# NDUFB7 – NADH dehydrogenase [ubiquinone] 1 beta subcomplex subunit 7 in Homo sapiens (entries 1 to 228 of 685)

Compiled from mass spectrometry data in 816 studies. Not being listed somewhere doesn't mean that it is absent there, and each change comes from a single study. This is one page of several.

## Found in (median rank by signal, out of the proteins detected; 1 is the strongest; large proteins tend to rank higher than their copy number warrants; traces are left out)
- interventricular septum  no. 240 of 5400 (1 study)
- entorhinal cortex  no. 380 of 4800 (1 study)
- right atrial appendage  no. 360 of 3900 (1 study)
- right atrium  no. 440 of 5200 (2 studies, 420 to 460)
- Merkel cell carcinoma xenograft tumor (Homo sapiens with Mus musculus)  no. 630 of 11000 (1 study)
- left ventricle  no. 440 of 5000 (5 studies, 260 to 780)
- soleus muscle  no. 480 of 4700 (2 studies, 440 to 520)
- heart  no. 370 of 2800 (5 studies, 160 to 1800)
- CA1 region of hippocampus  no. 530 of 5300 (1 study)
- prefrontal cortex  no. 690 of 8500 (1 study)
- perirhinal cortex  no. 520 of 4900 (1 study)
- left atrium  no. 550 of 5300 (1 study)
- myocardium  no. 440 of 2800 (1 study)
- double-positive cells  no. 630 of 5800 (1 study)
- neurons  no. 640 of 5800 (1 study)
- left atrial appendage  no. 410 of 2200 (1 study)
- DAOY cells  no. 930 of 7000 (1 study)
- heart left ventricle  no. 640 of 3100 (5 studies, 350 to 1300)
- bile duct  no. 800 of 4600 (1 study)
- kidney cortex  no. 840 of 4600 (2 studies, 730 to 950)
- cultured adipocytes  no. 1000 of 6000 (1 study)
- temporal cortex  no. 940 of 5300 (1 study)
- prostate cancer organoids  no. 1100 of 7100 (1 study)
- iPSC-derived cardioids  no. 890 of 4600 (1 study)
- jejunal enterocytes  no. 1000 of 6200 (1 study)
- kidney tubulointerstitium  no. 1100 of 6800 (1 study)
- substantia nigra  no. 810 of 3200 (2 studies)
- MD55A3 cells  no. 1300 of 7700 (1 study)
- cardiac organoids  no. 1100 of 5200 (2 studies, 910 to 1200)
- temporal lobe  no. 920 of 3800 (1 study)
- skeletal muscle  no. 710 of 2200 (15 studies, middle half 550 to 980)
- CD4+ CAR-T cells  no. 1100 of 5100 (1 study)
- hippocampus  no. 1000 of 4100 (4 studies, 540 to 1900)
- primary hepatocytes  no. 1100 of 4900 (3 studies, 870 to 1300)
- retina  no. 1000 of 4100 (2 studies, 700 to 1300)
- muscle-tendon tissue  no. 860 of 3000 (1 study)
- prostate tumor orthograft (Homo sapiens with Mus musculus)  no. 870 of 3000 (1 study)
- glioblastoma primary cells  no. 900 of 3200 (1 study)
- nasal epithelium ALI culture (Homo sapiens with Severe acute respiratory syndrome coronavirus 2)  no. 1100 of 4300 (1 study)
- occipital cortex  no. 1000 of 3800 (1 study)
- cerebral cortex  no. 1200 of 5500 (5 studies, 770 to 2100)
- skeletal muscle fibers  no. 820 of 2400 (3 studies, 540 to 1300)
- parietal cortex  no. 1000 of 3700 (1 study)
- nasal epithelium ALI culture  no. 1100 of 4300 (1 study)
- OV231 cells  no. 1400 of 7200 (1 study)
- NCI-H660 cells  no. 1600 of 9500 (1 study)
- mobilized peripheral blood CD34+ cells  no. 1600 of 8300 (1 study)
- synovial membrane  no. 1400 of 7000 (1 study)
- craniopharyngioma  no. 1000 of 3600 (1 study)
- kidney  no. 990 of 3200 (5 studies, 890 to 1800)
- differentiated neural progenitor cells  no. 1400 of 5900 (1 study)
- anterior lens capsule  no. 1300 of 5500 (1 study)
- left ventricle myocardium  no. 970 of 2700 (2 studies, 750 to 1200)
- leukemic stem/progenitor cells  no. 1700 of 7800 (1 study)
- frontal cortex  no. 1200 of 3900 (4 studies, 680 to 3900)
- sperm  no. 1300 of 5000 (4 studies, 1200 to 2200)
- EBC-1 cells  no. 1400 of 5000 (2 studies, 1100 to 1600)
- CD8+ CAR-T cells  no. 1500 of 6400 (1 study)
- pericytes (Homo sapiens with Severe acute respiratory syndrome coronavirus 2)  no. 1600 of 6500 (1 study)
- iPSC-derived microglia  no. 1300 of 4800 (4 studies, 1100 to 3700)
- platelets  no. 1200 of 3500 (2 studies, 810 to 1500)
- jejunal mucosa  no. 1600 of 6400 (1 study)
- AMO-1 cells  no. 1200 of 3900 (2 studies, 1100 to 1400)
- right ventricle myocardium  no. 1000 of 2600 (1 study)
- aortic smooth muscle cells  no. 1500 of 5300 (1 study)
- H441 cells  no. 1800 of 7600 (3 studies, 1600 to 2800)
- sensorimotor cortex  no. 1200 of 3200 (1 study)
- KM12C cells  no. 1700 of 6800 (1 study)
- hippocampal graft (Homo sapiens with Mus musculus)  no. 1800 of 7600 (1 study)
- adipocytes  no. 1300 of 3700 (2 studies, 730 to 1900)
- pancreatic neuroendocrine neoplasm  no. 1800 of 7000 (1 study)
- pericytes (Homo sapiens with Human immunodeficiency virus 1 with Severe acute respiratory syndrome coronavirus 2)  no. 1700 of 6500 (1 study)
- KMS-34 cells  no. 1500 of 4700 (1 study)
- cerebellum  no. 1300 of 3700 (5 studies, 1000 to 2400)
- HEK293T cells (Homo sapiens with Severe acute respiratory syndrome coronavirus 2)  no. 1600 of 5200 (1 study)
- HLE-B3 cells  no. 1500 of 4600 (1 study)
- colon  no. 1400 of 4300 (5 studies, 380 to 2200)
- ascending colon  no. 1000 of 2300 (1 study)
- occipital artery  no. 1500 of 4200 (1 study)
- BE(2)-C cells  no. 1700 of 5400 (2 studies, 1600 to 1800)
- middle temporal gyrus  no. 1300 of 3200 (1 study)
- skin organoid epidermis  no. 1900 of 7100 (1 study)
- OCI-AML3 cells  no. 1800 of 6000 (1 study)
- patient-derived tumoroids  no. 1900 of 6600 (1 study)
- AML cells  no. 1800 of 5800 (4 studies, 1300 to 3200)
- bone marrow plasma cells  no. 1700 of 4900 (2 studies, 1000 to 2300)
- MUTZ-3 cells  no. 1500 of 4200 (1 study)
- valve interstitial cells  no. 2100 of 7600 (1 study)
- rectal cancer  no. 1500 of 4000 (1 study)
- amniotic fluid cells  no. 1200 of 2700 (1 study)
- BT40 cells  no. 1600 of 4600 (1 study)
- VCaP cells  no. 1900 of 6300 (2 studies, 1700 to 2200)
- LNCaP cells  no. 1900 of 6100 (6 studies, 660 to 2600)
- endothelial colony forming cells  no. 2200 of 8300 (1 study)
- A549 cells (Homo sapiens with Severe acute respiratory syndrome coronavirus 2)  no. 1800 of 5500 (2 studies, 1300 to 2300)
- dermal fibroblasts  no. 2000 of 6400 (3 studies, 1600 to 2300)
- colorectal cancer organoids  no. 1900 of 6200 (3 studies, 1800 to 2500)
- terminal ileum  no. 970 of 1500 (1 study)
- subcutaneous adipose tissue  no. 1600 of 3900 (3 studies, 1300 to 3700)
- low-grade serous ovarian carcinoma cell lines  no. 1800 of 5500 (1 study)
- adrenal gland  no. 1800 of 4900 (2 studies, 1700 to 1800)
- urothelial cells (Homo sapiens with BK polyomavirus)  no. 2200 of 7500 (1 study)
- type 2 skeletal muscle fibers  no. 1100 of 1900 (1 study)
- EOL-1 cells  no. 1900 of 5900 (1 study)
- HSC-6 cells  no. 1500 of 3200 (1 study)
- HEL cells  no. 1900 of 5500 (1 study)
- MCF7 and T47D cells  no. 2200 of 7400 (1 study)
- type 1 skeletal muscle fibers  no. 1100 of 1900 (1 study)
- urothelial cells  no. 2300 of 7500 (1 study)
- iPSC-derived cardiomyocytes  no. 2000 of 6000 (7 studies, 790 to 2300)
- HepG2 cells  no. 2200 of 6700 (17 studies, middle half 1800 to 2800)
- alveolar type 2 epithelial cells  no. 1300 of 2600 (1 study)
- brain  no. 1900 of 4900 (4 studies, 1000 to 3100)
- HepaRG cells  no. 1300 of 2200 (2 studies, 1100 to 1400)
- proximal colon  no. 1100 of 1600 (1 study)
- dorsolateral prefrontal cortex  no. 1400 of 2800 (1 study)
- iPSC-derived midbrain dopaminergic neurons  no. 2200 of 6800 (2 studies, 1600 to 2800)
- renal proximal tubular epithelial cells  no. 2300 of 7500 (1 study)
- liver  no. 1900 of 4800 (14 studies, middle half 1500 to 2400)
- patient-derived glioblastoma cells  no. 1700 of 4100 (1 study)
- distal colon  no. 1100 of 1600 (1 study)
- LS180 cells  no. 2800 of 11000 (1 study)
- chronic lymphocytic leukemia cells  no. 1700 of 4000 (2 studies, 1700 to 1800)
- microglia  no. 2300 of 7200 (1 study)
- HD-MB03 cells  no. 1800 of 4300 (2 studies, 1600 to 2000)
- PC-3 cells  no. 2400 of 7500 (4 studies, 1500 to 3700)
- KM12SM cells  no. 2300 of 6700 (1 study)
- TEX cells  no. 2300 of 6800 (1 study)
- renal proximal tubular epithelial cells (Homo sapiens with BK polyomavirus)  no. 2400 of 7500 (1 study)
- proximal tubular epithelial cells  no. 2200 of 6400 (1 study)
- colon mucosa  no. 1800 of 4200 (3 studies, 1300 to 2000)
- jejunal enteroids  no. 2300 of 6700 (1 study)
- SW480 cells  no. 2300 of 6900 (7 studies, 1600 to 4300)
- SW620 cells  no. 2300 of 6800 (3 studies, 1600 to 4000)
- diffuse intrinsic pontine glioma cells  no. 1700 of 3800 (1 study)
- H1944 cells  no. 1400 of 2700 (1 study)
- MEL202 R625G-DEG cells  no. 2500 of 7900 (1 study)
- dentate gyrus  no. 2000 of 4900 (1 study)
- thyroid gland  no. 1800 of 4000 (1 study)
- iPSC-derived neurons  no. 2300 of 6900 (5 studies, 1800 to 4700)
- CD34+ hematopoietic stem/progenitor cells  no. 2400 of 7000 (1 study)
- pericytes  no. 2300 of 6500 (1 study)
- kidney endothelial cells  no. 2600 of 8500 (1 study)
- Kasumi-1 cells  no. 1900 of 4500 (2 studies, 840 to 2900)
- temporal artery  no. 1800 of 4200 (1 study)
- cardiac endothelial cells  no. 2600 of 8400 (1 study)
- colorectal tumor  no. 2400 of 7000 (2 studies, 2100 to 2600)
- white matter  no. 1400 of 2600 (3 studies, 440 to 1400)
- aortic endothelial cells  no. 2600 of 8600 (1 study)
- colon goblet cells  no. 2400 of 6800 (1 study)
- UPMD2 cells  no. 1600 of 3200 (1 study)
- colon submucosa/wall  no. 1600 of 3000 (1 study)
- peripheral blood leukemia cells  no. 2200 of 5600 (3 studies, 2100 to 2200)
- U-87 MG cells  no. 2600 of 7900 (2 studies, 1800 to 3400)
- HT-1080 cells  no. 2400 of 6600 (4 studies, 1600 to 4800)
- hepatocytes  no. 1900 of 4300 (6 studies, 1100 to 2000)
- KG-1 cells  no. 2300 of 6000 (1 study)
- lung endothelial cells  no. 2700 of 8500 (1 study)
- SK-MEL-28 cells  no. 2500 of 7000 (2 studies, 2200 to 2700)
- OCI-AML2 cells  no. 2000 of 4400 (2 studies, 1300 to 2600)
- stratum corneum  no. 1800 of 3500 (1 study)
- THP-1 macrophages (Homo sapiens with Vaccinia virus)  no. 2500 of 7200 (1 study)
- SD-1 cells  no. 2200 of 5700 (1 study)
- MCF10A cells  no. 2100 of 4900 (6 studies, 690 to 4300)
- SK-MEL-2 cells  no. 2400 of 6600 (1 study)
- MV4-11 cells  no. 2400 of 6300 (6 studies, 950 to 4800)
- A549 cells (Homo sapiens with Influenza A virus)  no. 2800 of 8600 (3 studies, 1400 to 3400)
- KBM-7 cells  no. 2600 of 7500 (1 study)
- visceral adipose tissue  no. 1400 of 2300 (1 study)
- iPSC-derived dopaminergic neurons  no. 2800 of 8800 (1 study)
- CD34+ bone marrow cells  no. 1900 of 4100 (1 study)
- lung adenocarcinoma cells  no. 2500 of 7100 (2 studies, 1600 to 3500)
- placental villi  no. 1700 of 3200 (1 study)
- HSMM-C3 cells  no. 1900 of 4100 (1 study)
- esophagus  no. 1900 of 3900 (2 studies, 1200 to 2600)
- HL-60 cells  no. 2300 of 5700 (3 studies, 1800 to 2800)
- intestine  no. 1400 of 2200 (1 study)
- meibomian gland carcinoma cells  no. 1900 of 3800 (1 study)
- NCI-H292 cells  no. 2400 of 6000 (1 study)
- SK-N-BE(2) cells  no. 2500 of 6600 (2 studies, 1500 to 3400)
- enteroids  no. 2400 of 6300 (1 study)
- pancreatic cancer cells  no. 2200 of 5100 (2 studies, 2100 to 2300)
- neural stem cells  no. 2800 of 8400 (2 studies, 2500 to 3100)
- Calu-3 cells  no. 2600 of 7400 (1 study)
- HEL92.1.7 cells  no. 2400 of 5800 (1 study)
- peripheral blood AML blasts  no. 2300 of 5500 (1 study)
- liver endothelial cells  no. 2800 of 8400 (1 study)
- SF188 cells  no. 1600 of 2800 (1 study)
- intestinal organoid monolayers (Homo sapiens with microbial community)  no. 2500 of 6300 (1 study)
- HT-29 cells  no. 3000 of 9100 (3 studies, 1700 to 4700)
- iPSC-derived neuronal cells  no. 2700 of 7600 (1 study)
- honeycomb cyst airway  no. 1900 of 3500 (1 study)
- bladder cancer cell lines  no. 2200 of 4900 (1 study)
- brain endothelial cells  no. 2900 of 8500 (1 study)
- breast tumor  no. 2100 of 4600 (5 studies, 1100 to 3300)
- A549 cells  no. 2500 of 6300 (20 studies, middle half 2100 to 3400)
- SIG-M5 cells  no. 2400 of 5800 (1 study)
- iPSC-derived macrophages  no. 2300 of 5300 (3 studies, 1900 to 4300)
- exocrine pancreas parenchyma  no. 2400 of 5900 (1 study)
- pancreatic ductal adenocarcinoma xenograft (Homo sapiens with Mus musculus)  no. 1700 of 2800 (1 study)
- colon organoids  no. 2800 of 7500 (1 study)
- mitral valve  no. 1800 of 3000 (1 study)
- high-grade glioma  no. 2200 of 4600 (1 study)
- A549-ACE2 cells (Homo sapiens with Severe acute respiratory syndrome coronavirus 2)  no. 2500 of 6000 (2 studies, 2400 to 2600)
- astrocytes (Homo sapiens with Human immunodeficiency virus 1 with Severe acute respiratory syndrome coronavirus 2)  no. 2400 of 5600 (1 study)
- induced neurons  no. 2600 of 6700 (4 studies, 1800 to 4600)
- cancer-associated fibroblasts  no. 2600 of 6700 (2 studies, 2300 to 3000)
- THP-1 cells  no. 2500 of 6100 (9 studies, middle half 2200 to 2800)
- intermediate monocytes  no. 2100 of 4100 (1 study)
- MCF-7 cells  no. 2600 of 6400 (21 studies, middle half 2200 to 3000)
- CuFi-5 cells  no. 2000 of 3700 (1 study)
- H460 cells  no. 2200 of 4800 (2 studies, 1600 to 2900)
- Ewing sarcoma cells  no. 2800 of 7300 (1 study)
- RH36 cells  no. 2100 of 4300 (1 study)
- LS174T cells  no. 2500 of 6000 (1 study)
- HFF-1 cells (Homo sapiens with Monkeypox virus)  no. 1800 of 3000 (1 study)
- PLB-985 cells  no. 2500 of 5900 (1 study)
- NCI-H2030 cells  no. 2500 of 5600 (2 studies, 1900 to 3000)
- MDA-MB-468 cells  no. 3400 of 11000 (1 study)
- lung  no. 2800 of 7300 (4 studies, 350 to 3600)
- keratinocytes  no. 2100 of 4100 (4 studies, 2100 to 2500)
- lung microvascular endothelial cells  no. 2200 of 4600 (1 study)
- gastric cancer cell lines  no. 2900 of 7500 (1 study)
- CD4+ T cells  no. 2900 of 7700 (2 studies, 1500 to 4300)
- olfactory bulb  no. 1700 of 2700 (1 study)
- MFM223 and MDA-MB-231 cells  no. 2800 of 6900 (1 study)
- telencephalic organoids  no. 2600 of 5900 (1 study)
- SGBS preadipocytes  no. 1700 of 2600 (1 study)